**Sus scrofa Natriuretic peptides B (NPPB)**

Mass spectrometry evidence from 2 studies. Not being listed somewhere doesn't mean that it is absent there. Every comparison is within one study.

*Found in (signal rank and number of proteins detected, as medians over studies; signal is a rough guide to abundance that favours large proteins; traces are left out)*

  heart — no. 170 of 2400 (1 study)
  right atrium — no. 340 of 5200 (1 study)
  left atrium — no. 470 of 5200 (1 study)

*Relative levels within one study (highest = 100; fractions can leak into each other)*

  right atrium 100, left atrium 54, left ventricle 1, right ventricle 1

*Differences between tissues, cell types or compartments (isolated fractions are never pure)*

  left atrium vs left ventricle — heart tissue biopsies of pigs — 160× higher (n=3)
  right atrium vs right ventricle — heart tissue biopsies of pigs — 1400× higher (n=3)